Sus scrofa XP_020940092.1, clathrin light chain B isoform X4

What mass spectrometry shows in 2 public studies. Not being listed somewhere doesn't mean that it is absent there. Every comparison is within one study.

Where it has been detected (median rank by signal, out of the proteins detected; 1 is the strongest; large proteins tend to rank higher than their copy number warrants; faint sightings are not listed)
- muscle satellite cells | no. 750 of 2700 (1 study)
- heart | no. 840 of 1700 (1 study)

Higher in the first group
- satellite cells isolated from skeletal muscle of 3-day-old pigs and expanded in culture | differentiated vs proliferating, DMD | 1.7× (n=4)